**RNPEP Aminopeptidase B isoform a, Sus scrofa**

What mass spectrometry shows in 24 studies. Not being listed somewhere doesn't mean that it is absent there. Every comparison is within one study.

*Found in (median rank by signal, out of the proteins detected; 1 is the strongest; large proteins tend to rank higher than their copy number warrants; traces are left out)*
artery; no. 260 of 2100 (1 study)
endometrium; no. 540 of 5100 (1 study)
pancreatic ductal organoids; no. 750 of 8300 (1 study)
pituitary gland; no. 750 of 6400 (1 study)
lung lower lobe; no. 550 of 3200 (1 study)
lung upper lobe; no. 530 of 2900 (1 study)
duodenum; no. 620 of 3500 (1 study)
stomach fundus; no. 510 of 2400 (1 study)
ileum; no. 610 of 3300 (1 study)
cerebral cortex; no. 740 of 4600 (1 study)
jejunum; no. 650 of 3500 (1 study)
jejunum; no. 410 of 1300 (1 study)
lung; no. 740 of 4200 (2 studies, 660 to 820)
distal colon; no. 670 of 3200 (1 study)
airway leukocytes; no. 590 of 2400 (1 study)
lung; no. 820 of 4600 (1 study)
jejunum (Sus scrofa domesticus with Porcine epidemic diarrhea virus); no. 470 of 1300 (1 study)
stomach pylorus; no. 740 of 3000 (1 study)
granulosa cells; no. 790 of 3100 (1 study)
anterior pituitary cells; no. 1200 of 6400 (1 study)
cecum; no. 1000 of 3500 (1 study)
pancreas; no. 1400 of 6500 (2 studies, 1200 to 1500)
breast; no. 820 of 2200 (1 study)
IPEC-J2 cells; no. 820 of 2000 (1 study)
IPEC-J2 cells (Sus scrofa with Salmonella enterica); no. 870 of 2100 (1 study)
kidney; no. 1200 of 3300 (1 study)
liver; no. 1600 of 5600 (1 study)
sperm; no. 900 of 1500 (2 studies, 600 to 1200)
small intestine submucosa; no. 900 of 1300 (1 study)
proximal colon; no. 1500 of 3500 (1 study)
caudate nucleus; no. 3500 of 5100 (1 study)

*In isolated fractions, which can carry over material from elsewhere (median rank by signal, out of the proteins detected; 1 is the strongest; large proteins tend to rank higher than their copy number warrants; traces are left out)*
seminal plasma, extracellular vesicles; no. 110 of 1800 (1 study)
artery, decellularized extracellular matrix; no. 180 of 2400 (1 study)

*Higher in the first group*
abdominal sepsis with early APRV vs sham laparotomy — blood plasma of female Yorkshire pigs depleted of abundant proteins, 36 h into the experiment — 1.8-fold (n=4)
Duchenne muscular dystrophy model (DMD exon 52 deletion) vs wild type — skeletal muscle (tibialis cranialis) of 3.5-month-old pigs — 2.8-fold (n=3)